Homo sapiens PDE6B Rod cGMP-specific 3',5'-cyclic phosphodiesterase subunit beta [P35913]

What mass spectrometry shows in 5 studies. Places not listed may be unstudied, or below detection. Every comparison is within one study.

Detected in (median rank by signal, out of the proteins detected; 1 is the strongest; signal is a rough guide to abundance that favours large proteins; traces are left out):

- vitreous humor	#330 of 560 (1 study)
- thoracic aorta	#3000 of 6800 (1 study)

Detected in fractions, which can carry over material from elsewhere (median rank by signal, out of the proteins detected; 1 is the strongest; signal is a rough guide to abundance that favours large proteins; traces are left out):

- retina, extracellular vesicles	#360 of 1300 (1 study)
- retina, lysis buffer extract	#1200 of 4400 (1 study)

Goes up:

- embryoid bodies differentiated from human HS980 embryonic stem cells vs human HS980 embryonic stem cells | embryoid body differentiation vs undifferentiated stem cells | 1.9x (n=3)